# gcvH1 (Glycine cleavage system H protein 1), Pseudomonas aeruginosa [Q9I136]

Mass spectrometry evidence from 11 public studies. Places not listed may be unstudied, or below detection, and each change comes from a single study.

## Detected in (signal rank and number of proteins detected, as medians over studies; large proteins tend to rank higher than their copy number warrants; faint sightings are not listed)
pellicle biofilm — no. 390 of 1800 (1 study)
cultured cells — no. 510 of 2800 (10 studies, middle half 340 to 750)

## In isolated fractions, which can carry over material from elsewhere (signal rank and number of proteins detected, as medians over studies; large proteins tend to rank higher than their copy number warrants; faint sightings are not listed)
cultured cells, membranes — no. 270 of 3600 (1 study)

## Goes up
hydrogen peroxide (2 h) vs untreated 2 h control, in Pseudomonas aeruginosa clinical isolate LESB58 grown in cation-adjusted Mueller-Hinton broth: 1.9x (n=4)
oxaborole-resistant mutant 5 vs wild type, in Pseudomonas aeruginosa cultured in LB medium to early stationary phase: 2.6x (n=4)
oxaborole-resistant mutant 7 vs wild type, in Pseudomonas aeruginosa cultured in LB medium to early stationary phase: 1.8x (n=4)
oxaborole-resistant mutant 10 vs wild type, in Pseudomonas aeruginosa cultured in LB medium to early stationary phase: 2.2x (n=4)
oxaborole-resistant mutant 11 vs wild type, in Pseudomonas aeruginosa cultured in LB medium to early stationary phase: 2.6x (n=4)